Pseudomonas putida Glutamate-1-semialdehyde 2,1-aminomutase (hemL)

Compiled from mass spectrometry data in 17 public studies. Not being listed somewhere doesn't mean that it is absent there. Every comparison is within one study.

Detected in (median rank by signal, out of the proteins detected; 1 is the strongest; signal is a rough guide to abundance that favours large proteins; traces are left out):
  cultured cells [rank 340 of 2000 (16 studies, middle half 320 to 460)]

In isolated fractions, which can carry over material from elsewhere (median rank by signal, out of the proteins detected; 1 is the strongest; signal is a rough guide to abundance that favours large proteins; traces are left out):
  cultured cells, membranes [rank 330 of 2400 (1 study)]

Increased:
  membrane-enriched fraction of cultured Pseudomonas putida BIRD-1 ΔaepXVW mutant cells | 2-aminoethylphosphonate as sole phosphorus source vs low phosphate | 1.9-fold (n=3)
  engineered Pseudomonas putida KT2440 strain 2162 cells | gacA deletion vs parent strain | 1.6-fold (n=4)
  cells of engineered Pseudomonas putida KT2440 strains | evolved strain LSM1 vs parental strain JE3692, both in high sugar mixture medium | 1.5-fold (n=4)
  Pseudomonas putida KT2440 CRISPRi strains engineered for isoprenol production | CRISPRi PP_0368+PP_0751+PP_0812 vs control strain | 1.7-fold (n=3)
  Pseudomonas putida KT2440 CRISPRi strains engineered for isoprenol production | CRISPRi PP_0368+PP_0751+PP_0813 vs control strain | 1.7-fold (n=3)
  Pseudomonas putida KT2440 CRISPRi strains engineered for isoprenol production | CRISPRi PP_0368+PP_0812+PP_0814 vs control strain | 1.6-fold (n=3)
  Pseudomonas putida KT2440 CRISPRi strains engineered for isoprenol production | CRISPRi PP_0812+PP_0813+PP_0814 vs control strain | 1.6-fold (n=3)